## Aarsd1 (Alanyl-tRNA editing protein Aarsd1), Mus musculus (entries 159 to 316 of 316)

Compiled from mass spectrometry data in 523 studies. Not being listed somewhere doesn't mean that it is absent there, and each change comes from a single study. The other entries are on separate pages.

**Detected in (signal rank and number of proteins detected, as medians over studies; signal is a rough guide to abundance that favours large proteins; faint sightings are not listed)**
* dorsal root ganglion  #3100 of 7900 (3 studies, 2600 to 3200)
* intestine  #3000 of 7600 (3 studies, 2000 to 3200)
* cortical thymic epithelial cells  #1900 of 2900 (1 study)
* LLC cells  #2600 of 5500 (1 study)
* pluripotent stem cells  #3000 of 7000 (1 study)
* bone marrow-derived macrophages  #2800 of 6200 (7 studies, 1700 to 3500)
* iKras PDAC cells  #2500 of 5100 (1 study)
* hippocampus  #2500 of 4800 (23 studies, middle half 2100 to 2800)
* sciatic nerve  #2800 of 6400 (5 studies, 800 to 3200)
* B cells  #2900 of 6800 (2 studies, 2200 to 3700)
* activated splenocytes  #2500 of 5000 (1 study)
* brain endothelial cells  #2800 of 6400 (2 studies, 2500 to 3200)
* hepatoma cells  #3300 of 8600 (1 study)
* prefrontal cortex  #2700 of 5600 (4 studies, 2400 to 3100)
* striatum  #2700 of 5400 (6 studies, 1200 to 3500)
* cecum  #2400 of 4200 (1 study)
* intestinal crypts  #2200 of 3800 (2 studies)
* muscle-tendon junction  #2100 of 3400 (1 study)
* mesangial cells  #2200 of 3500 (1 study)
* blastocyst  #2500 of 4400 (3 studies, 2400 to 2500)
* corpus callosum  #2600 of 5100 (2 studies, 2500 to 2800)
* ventral tegmental area  #2100 of 3200 (1 study)
* spleen B cells  #2900 of 5900 (2 studies, 2500 to 3200)
* Paneth cells (Mus musculus with Salmonella enterica)  #2500 of 4600 (1 study)
* spleen T cells  #2200 of 3300 (1 study)
* Paneth cells  #2500 of 4600 (1 study)
* thymus  #3300 of 7900 (2 studies, 2800 to 3900)
* Hoxb8-derived macrophages  #2500 of 4300 (1 study)
* forebrain  #3300 of 7600 (1 study)
* reprogrammed hepatocytes  #2300 of 3800 (1 study)
* IMG microglial cells  #3300 of 7700 (2 studies, 2800 to 3800)
* GT1-7 cells  #2300 of 3700 (1 study)
* peritoneal mast cells  #2600 of 4700 (1 study)
* granulosa cells  #2200 of 3200 (1 study)
* intestinal epithelial cells  #3300 of 7300 (1 study)
* E0771 cells  #3000 of 6000 (1 study)
* lung adenocarcinoma cells  #2900 of 5500 (1 study)
* colon (Mus musculus with Citrobacter rodentium)  #2700 of 4700 (1 study)
* kidney medullary cells  #2600 of 4200 (1 study)
* preosteoclasts  #2900 of 5600 (1 study)
* alveolar macrophages  #2500 of 4000 (1 study)
* tenocytes  #3100 of 6200 (1 study)
* induced regulatory T cells  #2500 of 3800 (1 study)
* peritoneal exudate cells  #2800 of 4700 (1 study)
* gonadal white adipocytes  #3500 of 7600 (1 study)
* lineage-negative bone marrow cells  #2500 of 4000 (1 study)
* BMA3.1A7 cells  #3000 of 5500 (1 study)
* spinal cord neural stem cells  #3000 of 5400 (1 study)
* bone marrow monocytes  #2600 of 4100 (1 study)
* back skin  #2500 of 3600 (1 study)
* cortico-hippocampal neurons  #2600 of 4000 (1 study)
* gastric epithelial cells  #2800 of 4400 (1 study)
* liver endothelial cells  #2700 of 4100 (1 study)
* liver sinusoidal endothelial cells  #3500 of 6500 (1 study)
* forebrain excitatory neurons  #3000 of 4700 (1 study)
* podocytes  #3200 of 5500 (2 studies, 2500 to 3900)
* natural killer cells  #3000 of 4600 (1 study)
* small intestine epithelium  #3100 of 4900 (1 study)
* MEF cells  #3200 of 5100 (1 study)
* fibroblasts  #3100 of 4800 (1 study)
* small intestine  #3700 of 6900 (1 study)
* splenic red pulp macrophages  #3800 of 6400 (1 study)
* late 1-cell embryo  #3500 of 5200 (2 studies, 3400 to 3500)
* MII oocytes  #3500 of 5200 (2 studies, 3400 to 3600)
* microglia  #4100 of 7200 (4 studies, 3600 to 5600)
* colon epithelial cells  #4000 of 6800 (3 studies, 2500 to 4600)
* femur  #4100 of 6200 (1 study)
* ML-1 cells  #4400 of 7000 (1 study)
* blood myeloid cells  #4100 of 6000 (1 study)
* forearm bone  #4300 of 6400 (1 study)

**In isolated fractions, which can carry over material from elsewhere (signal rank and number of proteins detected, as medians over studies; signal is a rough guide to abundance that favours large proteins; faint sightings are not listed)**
* retina photoreceptor segments, photoreceptor segments  #530 of 3000 (1 study)
* mesothelial cells, cytosol  #700 of 4200 (1 study)
* kidney, nuclear extract  #1200 of 7200 (1 study)
* retina outer nuclear layer, outer nuclear layer  #810 of 3200 (1 study)
* skeletal muscle, soluble fraction  #840 of 3100 (1 study)
* liver, post-nuclear supernatant  #950 of 3800 (1 study)
* liver, nuclear extract  #1400 of 6500 (1 study)
* stem cells, chromatin  #1200 of 4600 (1 study)
* cortical neuron neurites, neurites  #1300 of 4500 (1 study)
* gastrocnemius muscle, soluble fraction  #1300 of 4300 (1 study)
* bone marrow, cytoplasm  #1700 of 7300 (1 study)
* cerebral cortex, cytosol  #1900 of 8200 (1 study)
* brain microvessels, microvascular fragments  #2100 of 9100 (1 study)
* hippocampus, cytosol  #1900 of 7800 (1 study)
* liver, cytoplasm  #1800 of 6600 (1 study)

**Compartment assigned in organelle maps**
* cytosol  E14TG2a cells

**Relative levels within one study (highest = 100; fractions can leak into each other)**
* blastocyst 100, morula 92, 8-cell embryo 55, 4-cell embryo 48, down to MII oocytes 40
* BV-2 cells 100, cultured microglia 76, microglia 28
* skeletal muscle 100, liver 68, kidney 63, brain 59, down to heart 35
* fractions of neural stem cells: cytosol 100, whole 51, nucleus 13
* fractions of 4T1 cells: blebbisomes 100, large extracellular vesicles 74, small extracellular vesicles 57, 2800 g pellet 22, down to motile vesicles 21

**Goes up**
* LPS + IL-4 stimulation vs naive, in primary B cells from mouse lymph nodes, activated in culture: 1.7-fold (n=3)
* activated vs naive, in primary B cells from mouse lymph nodes: 2.9-fold (n=3)
* LPS and IL-4 (24 h) vs naive, in CD19+ B cells sorted from lymph nodes of adult C57BL/6 mice: 1.8-fold (n=3)
* anti-CD40 (40 h) vs naive, in B cells purified from lymph nodes of adult C57BL/6 mice: 1.5-fold (n=3)
* anti-CD40 + IL-4 (40 h) vs naive, in B cells purified from lymph nodes of adult C57BL/6 mice: 1.7-fold (n=3)
* anti-IgM (40 h) vs naive, in B cells purified from lymph nodes of adult C57BL/6 mice: 1.8-fold (n=3)
* anti-IgM + anti-CD40 (40 h) vs naive, in B cells purified from lymph nodes of adult C57BL/6 mice: 1.7-fold (n=3)
* leukemia with homozygous mutant IL7R vs control pro/pre-B cells, in sorted CD45-intermediate B220-intermediate IgM-negative pro- and pre-B cell precursors from bone marrow of mice: 1.6-fold (n=3)
* CD3/CD28 activation for 24 h vs non-stimulated, empty vector, in primary CD4+ T cells from mice transduced with an empty vector: 1.5-fold (n=4)
* CD3/CD28 stimulation for 48 h vs not stimulated, Foxk1 knockout, in CD8+ T cells from wild-type mice: 1.8-fold (n=4)
* Usp30 knockout vs wild type, IL-2 maintained, in in vitro activated cytotoxic T lymphocytes from mouse, maintained in IL-2: 1.8-fold (n=4)
* Usp30 knockout vs wild type, both restimulated with anti-CD3 for 4.5 h, in in vitro activated cytotoxic T lymphocytes from mouse, maintained in IL-2: 1.6-fold (n=4)
* Usp30 knockout vs wild type, both restimulated with anti-CD3 for 4.5 h plus cycloheximide, in in vitro activated cytotoxic T lymphocytes from mouse, maintained in IL-2: 1.7-fold (n=4)
* day 3 vs day 0 of reprogramming, wild-type, in mouse embryonic fibroblasts and early iPSC colonies during reprogramming with Yamanaka factors: 2.1-fold (n=3)
* Lonp1 siRNA knockdown vs non-targeting siRNA, both in Clpp knockout cells, in immortalized mouse embryonic fibroblasts: 1.6-fold (n=3)
* 120 h vs 0 h, in mouse embryonic stem cell-derived gastruloids: 1.6-fold (n=3)
* LPS (6 h) vs untreated, in immortalized mouse macrophages (wild type): 1.6-fold (n=3)
* 24 h activation with anti-CD3/CD28 vs resting, young mice, in naive CD4+ T cells purified from spleens of mice: 3-fold (n=3)

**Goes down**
* quizartinib (24 h) vs untreated, in mouse Ba/F3 cells expressing FLT3-ITD with the insertion in the juxtamembrane domain: 1.6-fold (n=4)
* blastocyst vs full-grown oocyte, in blastocysts from C57BL/6J female x PWK/PhJ male mice, cultured in vitro from 8-cell embryos vs full-grown oocytes of C57BL/6J female mice: 7.5-fold (n=2)
* 4 weeks vs 1 week of age, in brain of C57BL/6J mice: 2.5-fold (n=9)
* high-fat diet vs normal chow diet, in interscapular brown adipose tissue of mice: 1.6-fold (n=4)
* diet-induced obesity (high-fat diet) vs normal chow control, in brown adipose tissue of adult male C57BL/6J mice: 1.6-fold (n=6)
* CYLD-deficient vs wild-type, day 3 of reprogramming, in mouse embryonic fibroblasts and early iPSC colonies during reprogramming with Yamanaka factors: 2.6-fold (n=3)
* CYLD-deficient vs wild-type, day 4 of reprogramming, in mouse embryonic fibroblasts and early iPSC colonies during reprogramming with Yamanaka factors: 2.1-fold (n=3)
* 48 h vs 0 h, in mouse embryonic stem cell-derived gastruloids: 1.6-fold (n=3)
* cardiac-specific Cox10 knockout vs wild type, in heart of young mice: 1.5-fold (n=5)
* high-fat diet-induced obesity vs chow-fed control, in inguinal white adipose tissue of adult male C57BL/6J mice: 1.5-fold (n=5)
* K6W-Ub transgenic vs wild type, at postnatal day 1, in whole lenses of postnatal day 1 C57BL/6J mice: 1.3-fold (n=3)
* postnatal day 30 vs postnatal day 1, wild type, in whole lenses of postnatal day 30 C57BL/6J mice vs whole lenses of postnatal day 1 C57BL/6J mice: 1.6-fold (n=3)
* Suox knockout vs wild type, in liver of mice: 1.8-fold (n=5)
* hepatocyte-specific Atg7 knockout vs control, in cytoplasmic fraction of livers from 3-month-old C57BL/6 mice: 1.5-fold
* low arginine vs normal arginine medium, both with DMSO, in mouse MBEC4 brain microvascular endothelial cells: 2.2-fold (n=3)
* low arginine vs normal arginine medium, both with GCN2iB, in mouse MBEC4 brain microvascular endothelial cells: 2.4-fold (n=3)
* osmotic stress (sucrose 450 mosm/L, 24 h) vs control medium, both mock transfected, in mouse embryonic fibroblast (MEF) cells: 2.2-fold (n=5)
* osmotic stress (sucrose 450 mosm/L, 24 h) vs control medium, both Bpgm knockdown, in mouse embryonic fibroblast (MEF) cells: 1.9-fold (n=5)
* CpG vs mock, in MutuDC dendritic cell line from mouse: 1.5-fold (n=3)
* cycloheximide vs control, in mouse NIH/3T3 fibroblasts: quantified only in Control (n=4)
* day 3 vs day 1 after plating, wild-type Erk1, in NIH3T3 mouse fibroblast stable clones expressing human Erk1: 1.5-fold (n=3)
* postnatal day 15 vs day 10, in oocytes isolated from mouse ovaries: 3.1-fold (n=6)
* postnatal day 21 vs day 15, in oocytes isolated from mouse ovaries: 2.1-fold (n=6)
* ERK inhibitor (24 h) vs DMSO, in primary myoblasts isolated from mouse gastrocnemius muscle and expanded in culture: quantified only in DMSO control (n=3)

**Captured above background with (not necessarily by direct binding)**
* PROX1 pull-down vs IgG control, in chromatin immunoprecipitates from formaldehyde-crosslinked liver of C57BL/6N mice: quantified only in PROX1 (n=4)
* TMEM192-3xHA anti-HA LysoIP vs untagged background, cells expressing human APOE3, in anti-HA lysosome immunoprecipitates from mouse Neuro-2a neuroblastoma cells: 9.6-fold (n=3)

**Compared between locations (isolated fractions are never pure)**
* MoVes vs large EVs, in extracellular vesicles from mouse 4T1 breast cancer cells: 4.1-fold lower (n=3)
* brain capillary fraction vs whole brain lysate, in Mus musculus: 2.2-fold lower (n=4)
* kidney vs brain, in Mus musculus: 1.3-fold higher (n=2)
* liver vs brain, in Mus musculus: 1.5-fold higher (n=2)
* lung vs liver, ZT7, in Mus musculus nuclear extract: 2.6-fold lower (n=3)
* lung vs liver, ZT10, in Mus musculus nuclear extract: 3.7-fold lower (n=3)
* mesangial cells vs endothelial cells, in Mus musculus: 1.7-fold higher (n=5)
* nucleus vs whole cell input, in mouse neural stem cells: 3.8-fold lower (n=4)
* nucleus vs cytosol, in mouse neural stem cells: 7.6-fold lower (n=4)
* preCFU-E vs preMegE, both wild type, in Mus musculus: 1.8-fold higher (n=3)
* outer nuclear layer vs photoreceptor segments, in control mice, in Mus musculus: 1.9-fold lower (n=6)
* exosomes vs parental cell lysate, in Mus musculus T-cell blasts: 6.1-fold lower (n=3)
* thymus vs spleen, in Mus musculus: 1.9-fold lower (n=3)

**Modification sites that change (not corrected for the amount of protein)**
* S409 phosphorylation (Q3THG9): dexamethasone vs untreated, both unstimulated, in mouse 3T3-L1 adipocytes differentiated in culture: 1.6-fold higher (n=4)
* S409 phosphorylation (Q3THG9): Ybx1 shRNA knockdown vs non-targeting shRNA, in mouse Ba/F3 pro-B cells expressing JAK2 V617F: 1.6-fold lower (n=4)
* S409 phosphorylation (Q3THG9): hepatocyte Lkb1 knockout vs wild type, fasted, in liver of adult male fasted mice with inducible hepatocyte-specific Lkb1 deletion or Cre-negative Lkb1 flox littermate controls: quantified only in Lkb1 KO fasted (n=4)
* S409 phosphorylation (Q3THG9): Fgfr2 lacking exon 18 fused to Bicc1 vs full-length Fgfr2 fused to Bicc1, in mouse NMuMG mammary epithelial cells stably expressing the indicated construct: 1.6-fold lower (n=3)
* S88 phosphorylation (Q3THG9): TNF vs untreated, both unstimulated, in mouse 3T3-L1 adipocytes differentiated in culture: 1.6-fold higher (n=4)
* S88 phosphorylation (Q3THG9): MEK inhibitor vs DMSO, in mouse Ba/F3 pro-B cells expressing JAK2 V617F: 1.7-fold lower (n=4)
* S88 phosphorylation (Q3THG9): quizartinib (24 h) vs untreated, in mouse Ba/F3 cells expressing FLT3-ITD with the insertion in the juxtamembrane domain: 1.8-fold lower (n=4)
* S88 phosphorylation (Q3THG9): long-acting glucagon analogue vs vehicle, chow diet, in liver of mice: 1.6-fold lower (n=4)
* S88 phosphorylation (Q3THG9): p38a deletion (4-hydroxytamoxifen) vs ethanol vehicle, in mouse mammary tumour cells with a conditional p38a (Mapk14) allele, SILAC-labelled cultures, phosphopeptide-enriched: 1.5-fold higher (n=7)
* S88 phosphorylation (Q3THG9): Fgfr2 lacking exon 18 overexpression vs GFP, in mouse NMuMG mammary epithelial cells stably expressing the indicated construct: 1.8-fold higher (n=4)